== Mus musculus Coa8 (Cytochrome c oxidase assembly factor 8) [Q9CQW7] ==

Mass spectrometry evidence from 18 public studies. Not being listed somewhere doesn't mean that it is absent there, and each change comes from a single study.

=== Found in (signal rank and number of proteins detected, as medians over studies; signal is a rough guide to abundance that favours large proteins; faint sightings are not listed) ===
- heart — no. 2600 of 4800 (2 studies, 1900 to 3300)
- primary neurons — no. 3800 of 9200 (1 study)
- hematopoietic progenitor cells — no. 4200 of 6600 (1 study)
- intestinal epithelial cells — no. 4600 of 7300 (1 study)
- colon epithelial cells — no. 4800 of 7700 (1 study)
- bone marrow inflammatory monocytes — no. 4500 of 6700 (1 study)
- ML-1 cells — no. 4700 of 7100 (1 study)
- spinal cord stem cell cultures — no. 5100 of 7700 (1 study)
- hepatoma cells — no. 5900 of 8600 (1 study)

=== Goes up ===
- CD3/CD28 activation for 24 h vs non-stimulated, empty vector — primary CD4+ T cells from mice transduced with an empty vector — 1.9× (n=4)
- CD3/CD28 activation for 48 h vs non-stimulated, empty vector — primary CD4+ T cells from mice transduced with an empty vector — 2.2× (n=4)
- CD3/CD28 stimulation for 48 h vs not stimulated, Foxk1 knockout — CD8+ T cells from wild-type mice — 1.9× (n=4)
- wild-type C. rodentium-attached cells (6 dpi) vs uninfected — EpCAM+ colonic epithelial cells sorted from distal colon of C57BL/6 mice — 1.3× (n=3)
- CRM12 C. rodentium-attached cells (6 dpi) vs uninfected — EpCAM+ colonic epithelial cells sorted from distal colon of C57BL/6 mice — 1.7× (n=3)
- Ssbp1 knockout vs control — ultrapure mitochondria isolated from hearts of 17-week-old mice — 1.9× (n=5)
- Lrrc58 siRNA B vs scramble siRNA — primary hepatocytes isolated from mouse liver, cultured — 1.9× (n=5)
- wild-type Citrobacter rodentium infection vs uninfected — intestinal epithelial cells isolated from the colon of mice — 1.3× (n=2)

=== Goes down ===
- 24 h starvation vs untreated — cultured Kras-driven mouse cancer cells (PMXS vector control line) — 1.3× (n=3)
- C. rodentium-attached vs non-attached cells, wild-type infection at 6 dpi — EpCAM+ colonic epithelial cells sorted from distal colon of C57BL/6 mice — 1.5× (n=3)
- round spermatids vs late diplotene spermatocytes — sorted male germ cells from mouse testis — 1.6× (n=3)